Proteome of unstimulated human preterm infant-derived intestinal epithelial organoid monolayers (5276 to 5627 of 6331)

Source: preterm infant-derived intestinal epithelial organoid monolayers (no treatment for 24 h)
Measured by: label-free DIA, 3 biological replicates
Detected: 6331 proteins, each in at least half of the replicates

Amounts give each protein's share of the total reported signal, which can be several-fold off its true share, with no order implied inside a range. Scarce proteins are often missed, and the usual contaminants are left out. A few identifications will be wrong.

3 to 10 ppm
Protein AATF (AATF) [Q9NY61]
Acylphosphatase-2 (ACYP2) [P14621]
Adhesion G-protein coupled receptor G6 (ADGRG6) [Q86SQ4]
Alpha-2A adrenergic receptor (ADRA2A) [P08913]
ATPase family gene 2 protein homolog A (AFG2A) [Q8NB90]
Arf-GAP domain and FG repeat-containing protein 2 (AGFG2) [O95081]
LIM domain-containing protein ajuba (AJUBA) [Q96IF1]
Alpha-ketoglutarate-dependent dioxygenase alkB homolog 7, mitochondrial (ALKBH7) [Q9BT30]
Brefeldin A-inhibited guanine nucleotide-exchange protein 3 (ARFGEF3) [Q5TH69]
AT-rich interactive domain-containing protein 3A (ARID3A) [Q99856]
Protein ARK2N (ARK2N) [Q96B23]
ADP-ribosylation factor-like protein 2-binding protein (ARL2BP) [Q9Y2Y0]
ADP-ribosylation factor-like protein 5B (ARL5B) [Q96KC2]
Splicing regulator ARVCF (ARVCF) [O00192]
Autophagy-related protein 13 (ATG13) [O75143]
Autophagy-related protein 2 homolog B (ATG2B) [Q96BY7]
Cysteine protease ATG4A (ATG4A) [Q8WYN0]
Atlastin-1 (ATL1) [Q8WXF7]
Beta-1,3-glucosyltransferase (B3GLCT) [Q6Y288]
BAR/IMD domain-containing adapter protein 2-like 2 (BAIAP2L2) [Q6UXY1]
B-cell linker protein (BLNK) [Q8WV28]
Bridge-like lipid transfer protein family member 1 (BLTP1) [Q2LD37]
Bromodomain-containing protein 2 (BRD2) [P25440]
TATA-binding protein-associated factor 172 (BTAF1) [O14981]
BUD13 homolog (BUD13) [Q9BRD0]
Protein C19orf12 (C19orf12) [Q9NSK7]
Guided entry of tail-anchored proteins factor CAMLG (CAMLG) [P49069]
Caspase-1 (CASP1) [P29466]
E3 ubiquitin-protein ligase Hakai (CBLL1) [Q75N03]
Chromobox protein homolog 8 (CBX8) [Q9HC52]
Coiled-coil domain-containing protein 12 (CCDC12) [Q8WUD4]
Cyclin-D1-binding protein 1 (CCNDBP1) [O95273]
Cyclin-Y-like protein 1 (CCNYL1/CCNY) [Q8N7R7]
Cdc42 effector protein 1 (CDC42EP1) [Q00587]
Cyclin-dependent kinase 12 (CDK12) [Q9NYV4]
Cyclin-dependent kinase 16 (CDK16) [Q00536]
Cerebellar degeneration-related protein 2-like (CDR2L) [Q86X02]
Protein CEBPZOS (CEBPZOS) [A8MTT3]
Rab proteins geranylgeranyltransferase component A 1 (CHM) [P24386]
Atypical kinase COQ8B, mitochondrial (COQ8B) [Q96D53]
Cytoplasmic polyadenylation element-binding protein 2 (CPEB2) [Q7Z5Q1]
Cytokine receptor-like factor 3 (CRLF3) [Q8IUI8]
CTD small phosphatase-like protein 2 (CTDSPL2) [Q05D32]
C-X-C chemokine receptor type 4 (CXCR4) [P61073]
Cytochrome b5 reductase 4 (CYB5R4) [Q7L1T6]
Cytochrome b-245 chaperone 1 (CYBC1) [Q9BQA9]
DET1- and DDB1-associated protein 1 (DDA1) [Q9BW61]
ATP-dependent RNA helicase DDX19B (DDX19B) [Q9UMR2]
Dystrophin (DMD) [P11532]
Dynein axonemal assembly factor 5 (DNAAF5) [Q86Y56]
Dynein axonemal heavy chain 8 (DNAH8) [Q96JB1]
DnaJ homolog subfamily A member 4 (DNAJA4) [Q8WW22]
tRNA-dihydrouridine(47) synthase [NAD(P)(+)]-like (DUS3L) [Q96G46]
EF-hand calcium-binding domain-containing protein 14 (EFCAB14) [O75071]
Eukaryotic translation initiation factor 1 (EIF1) [P41567]
Probable RNA-binding protein EIF1AD (EIF1AD) [Q8N9N8]
Eukaryotic translation initiation factor 2-alpha kinase 3 (EIF2AK3) [Q9NZJ5]
Ribosomal RNA small subunit methyltransferase NEP1 (EMG1) [Q92979]
EPM2A-interacting protein 1 (EPM2AIP1) [Q7L775]
Epsin-2 (EPN2) [O95208]
Serine/threonine-protein kinase/endoribonuclease IRE2 (ERN2) [Q76MJ5]
Epithelial splicing regulatory protein 2 (ESRP2) [Q9H6T0]
Exosome complex component RRP43 (EXOSC8) [Q96B26]
Proteinase-activated receptor 2 (F2RL1) [P55085]
FAST kinase domain-containing protein 1, mitochondrial (FASTKD1) [Q53R41]
F-box/LRR-repeat protein 12 (FBXL12) [Q9NXK8]
F-box/LRR-repeat protein 15 (FBXL15) [Q9H469]
IgGFc-binding protein (FCGBP) [Q9Y6R7]
FHF complex subunit HOOK-interacting protein 1A (FHIP1A) [Q05DH4]
Fructosamine-3-kinase (FN3K) [Q9H479]
Transcriptional repressor p66-beta (GATAD2B) [Q8WXI9]
Glutamyl-tRNA(Gln) amidotransferase subunit C, mitochondrial (GATC) [O43716]
Ganglioside-induced differentiation-associated protein 2 (GDAP2) [Q9NXN4]
Glyoxalase domain-containing protein 5 (GLOD5) [A6NK44]
HEAT repeat-containing protein 1 (HEATR1) [Q9H583]
Hereditary hemochromatosis protein (HFE) [Q30201]
HMG domain-containing protein 4 (HMGXB4) [Q9UGU5]
BLOC-2 complex member HPS3 (HPS3) [Q969F9]
BLOC-2 complex member HPS6 (HPS6) [Q86YV9]
Huntingtin-interacting protein K (HYPK) [Q9NX55]
U3 small nucleolar ribonucleoprotein protein IMP3 (IMP3) [Q9NV31]
Protein IMPACT (IMPACT) [Q9P2X3]
Inhibitor of growth protein 1 (ING1) [Q9UK53]
Phosphatidylinositide phosphatase SAC2 (INPP5F) [Q9Y2H2]
Integrator complex subunit 5 (INTS5) [Q6P9B9]
Integrator complex subunit 8 (INTS8) [Q75QN2]
Insulin receptor substrate 2 (IRS2) [Q9Y4H2]
Kinesin-like protein KIF21A (KIF21A) [Q7Z4S6]
Kinesin-like protein KIF3A (KIF3A) [Q9Y496]
La-related protein 1B (LARP1B) [Q659C4]
RNA polymerase-associated protein LEO1 (LEO1) [Q8WVC0]
LIM domain-containing protein 1 (LIMD1) [Q9UGP4]
Endothelial lipase (LIPG) [Q9Y5X9]
MAP7 domain-containing protein 1 (MAP7D1) [Q3KQU3]
MAU2 chromatid cohesion factor homolog (MAU2) [Q9Y6X3]
Mini-chromosome maintenance complex-binding protein (MCMBP) [Q9BTE3]
Mediator of RNA polymerase II transcription subunit 14 (MED14) [O60244]
Mediator of RNA polymerase II transcription subunit 24 (MED24) [O75448]
Mitofusin-1 (MFN1) [Q8IWA4]
E3 ubiquitin-protein ligase makorin-2 (MKRN2) [Q9H000]
Neprilysin (MME) [P08473]
Matrix metalloproteinase-28 (MMP28) [Q9H239]
Adenylyltransferase and sulfurtransferase MOCS3 (MOCS3) [O95396]
Large ribosomal subunit protein bL32m (MRPL32) [Q9BYC8]
DNA mismatch repair protein Msh3 (MSH3) [P20585]
Bifunctional methylenetetrahydrofolate dehydrogenase/cyclohydrolase, mitochondrial (MTHFD2) [P13995]
Myotubularin-related protein 12 (MTMR12) [Q9C0I1]
Phosphatidylinositol-3,5-bisphosphate 3-phosphatase MTMR3 (MTMR3) [Q13615]
Unconventional myosin-Vc (MYO5C) [Q9NQX4]
Nuclear cap-binding protein subunit 3 (NCBP3) [Q53F19]
NEDD4 family-interacting protein 2 (NDFIP2) [Q9NV92]
Protein Niban 1 (NIBAN1) [Q9BZQ8]
MKI67 FHA domain-interacting nucleolar phosphoprotein (NIFK) [Q9BYG3]
Nischarin (NISCH) [Q9Y2I1]
NACHT, LRR and PYD domains-containing protein 6 (NLRP6) [P59044]
Nicotinamide riboside kinase 1 (NMRK1) [Q9NWW6]
Nucleolar protein 6 (NOL6) [Q9H6R4]
Nuclear receptor subfamily 2 group C member 2 (NR2C2) [P49116]
Nucleoporin NUP42 (NUP42) [O15504]
NTF2-related export protein 2 (NXT2/NXT1) [Q9NPJ8]
OTU domain-containing protein 4 (OTUD4) [Q01804]
Peroxisomal N(1)-acetyl-spermine/spermidine oxidase (PAOX) [Q6QHF9]
Protein mono-ADP-ribosyltransferase PARP10 (PARP10) [Q53GL7]
Protein mono-ADP-ribosyltransferase PARP12 (PARP12) [Q9H0J9]
Peroxisome biogenesis factor 10 (PEX10) [O60683]
Peroxisomal membrane protein 11C (PEX11G) [Q96HA9]
Sesquipedalian-1 (PHETA1) [Q8N4B1]
PHD finger protein 1 (PHF1) [O43189]
Pleckstrin homology-like domain family B member 1 (PHLDB1) [Q86UU1]
E3 SUMO-protein ligase PIAS1 (PIAS1) [O75925]
PRKCA-binding protein (PICK1) [Q9NRD5]
PIH1 domain-containing protein 1 (PIH1D1) [Q9NWS0]
Phosphatidylinositol 4,5-bisphosphate 3-kinase catalytic subunit alpha isoform (PIK3CA) [P42336]
Apoptosis-stimulating of p53 protein 1 (PPP1R13B) [Q96KQ4]
Protein phosphatase 1 regulatory subunit 37 (PPP1R37) [O75864]
Proline dehydrogenase 1, mitochondrial (PRODH) [O43272]
Phosphoribosyltransferase domain-containing protein 1 (PRTFDC1) [Q9NRG1]
Pregnancy-specific beta-1-glycoprotein 7 (PSG7) [Q13046]
Proteasome activator complex subunit 4 (PSME4) [Q14997]
Proteasome assembly chaperone 4 (PSMG4) [Q5JS54]
Tyrosine-protein phosphatase non-receptor type 2 (PTPN2) [P17706]
Ras-related protein Rab-12 (RAB12) [Q6IQ22]
Ras-related protein Rab-19 (RAB19) [A4D1S5]
Ras-related protein Rab-32 (RAB32) [Q13637]
Cell cycle checkpoint control protein RAD9A (RAD9A) [Q99638]
Ras-specific guanine nucleotide-releasing factor RalGPS2 (RALGPS2) [Q86X27]
Ran-binding protein 10 (RANBP10) [Q6VN20]
E3 ubiquitin-protein ligase RBBP6 (RBBP6) [Q7Z6E9]
RalBP1-associated Eps domain-containing protein 2 (REPS2) [Q8NFH8]
Replication factor C subunit 1 (RFC1) [P35251]
Replication factor C subunit 4 (RFC4) [P35249]
RANBP2-like and GRIP domain-containing protein 1 (RGPD1/RGPD2) [P0DJD0]
Regulator of G-protein signaling 22 (RGS22) [Q8NE09]
Aminopeptidase RNPEPL1 (RNPEPL1) [Q9HAU8]
Ribonuclease P protein subunit p21 (RPP21) [Q9H633]
Ribosomal RNA-processing protein 8 (RRP8) [O43159]
Remodeling and spacing factor 1 (RSF1) [Q96T23]
Protein strawberry notch homolog 1 (SBNO1) [A3KN83]
Sterol regulatory element-binding protein cleavage-activating protein (SCAP) [Q12770]
Serine dehydratase-like (SDSL) [Q96GA7]
Sentrin-specific protease 8 (SENP8) [Q96LD8]
Small EDRK-rich factor 2 (SERF2) [P84101]
Sodium bicarbonate cotransporter 3 (SLC4A7) [Q9Y6M7]
Solute carrier organic anion transporter family member 2B1 (SLCO2B1) [O94956]
Mothers against decapentaplegic homolog 1 (SMAD1) [Q15797]
Nonsense-mediated mRNA decay factor SMG5 (SMG5) [Q9UPR3]
Alpha-synuclein (SNCA) [P37840]
SNF-related serine/threonine-protein kinase (SNRK) [Q9NRH2]
Sorting nexin-25 (SNX25) [Q9H3E2]
Sorbin and SH3 domain-containing protein 2 (SORBS2) [O94875]
Spatacsin (SPG11) [Q96JI7]
S1 RNA-binding domain-containing protein 1 (SRBD1) [Q8N5C6]
Helicase SRCAP (SRCAP) [Q6ZRS2]
Suppressor of tumorigenicity 7 protein (ST7) [Q9NRC1]
Double-stranded RNA-binding protein Staufen homolog 2 (STAU2) [Q9NUL3]
Stromal interaction molecule 2 (STIM2) [Q9P246]
Sin3 histone deacetylase corepressor complex component SDS3 (SUDS3) [Q9H7L9]
SURP and G-patch domain-containing protein 1 (SUGP1) [Q8IWZ8]
Nesprin-3 (SYNE3) [Q6ZMZ3]
Transcription initiation factor TFIID subunit 9 (TAF9) [Q16594]
Transgelin-3 (TAGLN3) [Q9UI15]
tRNA (guanosine(18)-2'-O)-methyltransferase TARBP1 (TARBP1) [Q13395]
Protein TASOR (TASOR) [Q9UK61]
Transcription factor 20 (TCF20) [Q9UGU0]
Dimethyladenosine transferase 2, mitochondrial (TFB2M) [Q9H5Q4]
Thrombospondin-2 (THBS2) [P35442]
Thymidine kinase 2, mitochondrial (TK2) [O00142]
Transmembrane protein 163 (TMEM163) [Q8TC26]
Transmembrane protein 9B (TMEM9B) [Q9NQ34]
Tumor necrosis factor receptor superfamily member 10A (TNFRSF10A) [O00220]
Tumor necrosis factor receptor superfamily member 14 (TNFRSF14) [Q92956]
Tumor necrosis factor ligand superfamily member 10 (TNFSF10) [P50591]
Tumor protein D53 (TPD52L1) [Q16890]
Trehalase (TREH) [O43280]
E3 ubiquitin-protein ligase TRIM32 (TRIM32) [Q13049]
Telomerase RNA component interacting RNase (TRIR) [Q9BQ61]
tRNA (adenine(58)-N(1))-methyltransferase catalytic subunit TRMT61A (TRMT61A) [Q96FX7]
Tuftelin (TUFT1) [Q9NNX1]
Ubiquitin-like domain-containing CTD phosphatase 1 (UBLCP1) [Q8WVY7]
Uridine-cytidine kinase-like 1 (UCKL1) [Q9NWZ5]
Serine/threonine-protein kinase ULK3 (ULK3) [Q6PHR2]
Protein unc-119 homolog B (UNC119B) [A6NIH7]
Uracil-DNA glycosylase (UNG) [P13051]
Ubiquitin carboxyl-terminal hydrolase 33 (USP33) [Q8TEY7]
Ubiquitin carboxyl-terminal hydrolase 40 (USP40) [Q9NVE5]
U3 small nucleolar RNA-associated protein 4 homolog (UTP4) [Q969X6]
Intermembrane lipid transfer protein VPS13D (VPS13D) [Q5THJ4]
Vacuolar protein sorting-associated protein 8 homolog (VPS8) [Q8N3P4]
WD repeat and FYVE domain-containing protein 3 (WDFY3) [Q8IZQ1]
WD repeat domain phosphoinositide-interacting protein 1 (WIPI1) [Q5MNZ9]
Protein Wiz (WIZ) [O95785]
Xin actin-binding repeat-containing protein 2 (XIRP2) [A4UGR9]
Y-box-binding protein 2 (YBX2) [Q9Y2T7]
Threonylcarbamoyl-AMP synthase (YRDC) [Q86U90]
Endoribonuclease ZC3H12A (ZC3H12A) [Q5D1E8]
Palmitoyltransferase ZDHHC6 (ZDHHC6) [Q9H6R6]
Protein zer-1 homolog (ZER1) [Q7Z7L7]
AN1-type zinc finger protein 2B (ZFAND2B) [Q8WV99]
mRNA decay activator protein ZFP36L2 (ZFP36L2) [P47974]
Zinc finger MYM-type protein 2 (ZMYM2) [Q9UBW7]
Zinc finger protein 148 (ZNF148) [Q9UQR1]
Zinc finger protein 808 (ZNF808) [Q8N4W9]

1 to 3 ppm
Alpha-actinin-2 (ACTN2) [P35609]
Aldehyde dehydrogenase family 3 member B1 (ALDH3B1) [P43353]
ADP-ribosylation factor-related protein 1 (ARFRP1) [Q13795]
Rho GTPase-activating protein 4 (ARHGAP4) [P98171]
AT-rich interactive domain-containing protein 2 (ARID2) [Q68CP9]
Arylsulfatase D (ARSD) [P51689]
Bcl2-associated agonist of cell death (BAD) [Q92934]
CDK2-associated and cullin domain-containing protein 1 (CACUL1) [Q86Y37]
Zinc finger protein castor homolog 1 (CASZ1) [Q86V15]
Cerebral cavernous malformations 2 protein (CCM2) [Q9BSQ5]
CCAAT/enhancer-binding protein zeta (CEBPZ) [Q03701]
Centrosomal protein of 192 kDa (CEP192) [Q8TEP8]
Protein CLN8 (CLN8) [Q9UBY8]
Connector enhancer of kinase suppressor of ras 3 (CNKSR3) [Q6P9H4]
CCR4-NOT transcription complex subunit 4 (CNOT4) [O95628]
Cytochrome c oxidase assembly factor 1 homolog (COA1) [Q9GZY4]
Coenzyme Q-binding protein COQ10 homolog B, mitochondrial (COQ10B) [Q9H8M1]
Protein cereblon (CRBN) [Q96SW2]
CWF19-like protein 1 (CWF19L1) [Q69YN2]
DALR anticodon-binding domain-containing protein 3 (DALRD3) [Q5D0E6]
DDB1- and CUL4-associated factor 1 (DCAF1) [Q9Y4B6]
Probable ATP-dependent RNA helicase DDX60-like (DDX60L) [Q5H9U9]
Diacylglycerol kinase zeta (DGKZ) [Q13574]
ATP-dependent RNA helicase DHX8 (DHX8) [Q14562]
2-(3-amino-3-carboxypropyl)histidine synthase subunit 2 (DPH2) [Q9BQC3]
Diphthine methyl ester synthase (DPH5) [Q9H2P9]
Dual specificity protein phosphatase 12 (DUSP12) [Q9UNI6]
Epidermal growth factor receptor (EGFR) [P00533]
Zinc phosphodiesterase ELAC protein 2 (ELAC2) [Q9BQ52]
Engulfment and cell motility protein 2 (ELMO2) [Q96JJ3]
Echinoderm microtubule-associated protein-like 3 (EML3) [Q32P44]
Cytosolic endo-beta-N-acetylglucosaminidase (ENGASE) [Q8NFI3]
E1A-binding protein p400 (EP400) [Q96L91]
F-box/LRR-repeat protein 8 (FBXL8) [Q96CD0]
F-box only protein 21 (FBXO21) [O94952]
F-box only protein 38 (FBXO38) [Q6PIJ6]
F-box only protein 4 (FBXO4) [Q9UKT5]
Peptidyl-prolyl cis-trans isomerase FKBP5 (FKBP5) [Q13451]
Protein furry homolog (FRY) [Q5TBA9]
Frizzled-5 (FZD5) [Q13467]
Gem-associated protein 8 (GEMIN8) [Q9NWZ8]
Ganglioside GM2 activator (GM2A) [P17900]
G patch domain-containing protein 8 (GPATCH8) [Q9UKJ3]
Glypican-4 (GPC4) [O75487]
G protein-coupled receptor kinase 3 (GRK3) [P35626]
General transcription factor 3C polypeptide 2 (GTF3C2) [Q8WUA4]
General transcription factor 3C polypeptide 3 (GTF3C3) [Q9Y5Q9]
4-hydroxyphenylpyruvate dioxygenase-like protein (HPDL) [Q96IR7]
Inhibitor of nuclear factor kappa-B kinase-interacting protein (IKBIP) [Q70UQ0]
Integrator complex subunit 2 (INTS2) [Q9H0H0]
Importin-11 (IPO11) [Q9UI26]
Integrin beta-8 (ITGB8) [P26012]
BTB/POZ domain-containing protein KCTD3 (KCTD3) [Q9Y597]
Kinesin-like protein KIF3B (KIF3B) [O15066]
Kallikrein-6 (KLK6) [Q92876]
Kinetochore-associated protein 1 (KNTC1) [P50748]
Uncharacterized protein encoded by LINC01600 (LINC01600) [Q96MT4]
Mitogen-activated protein kinase-binding protein 1 (MAPKBP1) [O60336]
DNA replication licensing factor MCM7 (MCM7) [P33993]
Multiple C2 and transmembrane domain-containing protein 2 (MCTP2) [Q6DN12]
Meprin A subunit beta (MEP1B) [Q16820]
Molybdenum cofactor sulfurase (MOCOS) [Q96EN8]
Mortality factor 4-like protein 2 (MORF4L2) [Q15014]
55 kDa erythrocyte membrane protein (MPP1) [Q00013]
Mpv17-like protein (MPV17L) [Q2QL34]
rRNA methyltransferase 1, mitochondrial (MRM1) [Q6IN84]
Myocardin-related transcription factor B (MRTFB) [Q9ULH7]
Protein misato homolog 1 (MSTO1) [Q9BUK6]
Peptide chain release factor 1, mitochondrial (MTRF1) [O75570]
N-acylneuraminate-9-phosphatase (NANP) [Q8TBE9]
Nuclear receptor coactivator 7 (NCOA7) [Q8NI08]
Nuclear distribution protein nudE-like 1 (NDEL1) [Q9GZM8]
Protein NEDD1 (NEDD1) [Q8NHV4]
Enhancer of filamentation 1 (NEDD9) [Q14511]
Nucleolar complex protein 3 homolog (NOC3L) [Q8WTT2]
5-cytosine rRNA methyltransferase NSUN4 (NSUN4) [Q96CB9]
Origin recognition complex subunit 3 (ORC3) [Q9UBD5]
Pantothenate kinase 3 (PANK3) [Q9H999]
Poly(ADP-ribose) glycohydrolase (PARG) [Q86W56]
Pericentrin (PCNT) [O95613]
Pancreas/duodenum homeobox protein 1 (PDX1) [P52945]
Phosphatidylserine decarboxylase proenzyme, mitochondrial (PISD) [Q9UG56]
RING-type E3 ubiquitin-protein ligase PPIL2 (PPIL2) [Q13356]
Receptor-type tyrosine-protein phosphatase epsilon (PTPRE) [P23469]
Periodic tryptophan protein 2 homolog (PWP2) [Q15269]
Rab-3A-interacting protein (RAB3IP) [Q96QF0]
Ras GTPase-activating protein 2 (RASA2) [Q15283]
Ras association domain-containing protein 6 (RASSF6) [Q6ZTQ3]
RB1-inducible coiled-coil protein 1 (RB1CC1) [Q8TDY2]
RNA-binding protein 28 (RBM28) [Q9NW13]
Replication factor C subunit 5 (RFC5) [P40937]
Guanine nucleotide exchange factor subunit RIC1 (RIC1) [Q4ADV7]
E3 ubiquitin-protein transferase RMND5A (RMND5A) [Q9H871]
Ribonuclease 4 (RNASE4) [P34096]
E3 ubiquitin-protein ligase RING2 (RNF2) [Q99496]
RING1 and YY1-binding protein (RYBP) [Q8N488]
Protein SAAL1 (SAAL1) [Q96ER3]
Store-operated calcium entry-associated regulatory factor (SARAF) [Q96BY9]
Kallistatin (SERPINA4) [P29622]
Splicing factor, suppressor of white-apricot homolog (SFSWAP) [Q12872]
NAD-dependent protein deacylase sirtuin-6 (SIRT6) [Q8N6T7]
Solute carrier family 35 member F6 (SLC35F6) [Q8N357]
Zinc transporter ZIP9 (SLC39A9) [Q9NUM3]
Nonsense-mediated mRNA decay factor SMG7 (SMG7) [Q92540]
Transcription factor Sp6 (SP6) [Q3SY56]
Sperm-associated antigen 1 (SPAG1) [Q07617]
SLIT-ROBO Rho GTPase-activating protein 1 (SRGAP1) [Q7Z6B7]
Pre-mRNA-splicing factor SYF2 (SYF2) [O95926]
Synaptotagmin-like protein 1 (SYTL1) [Q8IYJ3]
Transforming acidic coiled-coil-containing protein 1 (TACC1) [O75410]
Tissue factor pathway inhibitor (TFPI) [P10646]
Metalloproteinase inhibitor 2 (TIMP2) [P16035]
Transmembrane protein 101 (TMEM101) [Q96IK0]
Transmembrane protein 131 (TMEM131) [Q92545]
Transmembrane protein 143 (TMEM143) [Q96AN5]
Insulin-like growth factor-binding protein 3 receptor (TMEM219) [Q86XT9]
E3 ubiquitin-protein ligase TRIM11 (TRIM11) [Q96F44]
Tripartite motif-containing protein 26 (TRIM26) [Q12899]
E3 ubiquitin-protein ligase TRIM47 (TRIM47) [Q96LD4]
tRNA (guanine(37)-N(1))-methyltransferase (TRMT5) [Q32P41]
Tetratricopeptide repeat protein 13 (TTC13) [Q8NBP0]
Tetratricopeptide repeat protein 27 (TTC27) [Q6P3X3]
Tetratricopeptide repeat protein 9A (TTC9) [Q92623]
Transcription termination factor 2 (TTF2) [Q9UNY4]
Ubiquitin-protein ligase E3B (UBE3B) [Q7Z3V4]
WW domain-binding protein 4 (WBP4) [O75554]
Protein yippee-like 5 (YPEL5) [P62699]
Zinc finger and BTB domain-containing protein 21 (ZBTB21) [Q9ULJ3]
Zinc finger MIZ domain-containing protein 1 (ZMIZ1) [Q9ULJ6]
Zinc-regulated GTPase metalloprotein activator 1B (ZNG1B/ZNG1A) [Q8IUF1]